== cullin-5 isoform X1 (XP_005667355.1) in Sus scrofa ==

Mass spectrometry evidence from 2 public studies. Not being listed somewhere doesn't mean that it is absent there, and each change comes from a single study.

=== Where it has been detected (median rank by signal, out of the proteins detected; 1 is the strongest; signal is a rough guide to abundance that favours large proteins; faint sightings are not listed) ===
* skeletal muscle [#930 of 1400 (1 study)]
* skeletal muscle (upper arm) [#1000 of 1600 (1 study)]
* skeletal muscle (thigh) [#1100 of 1700 (1 study)]

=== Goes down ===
* skeletal muscle of domestic pigs | DMD exon 52 deletion vs wild type, younger than 1 week | 1.8x (n=4)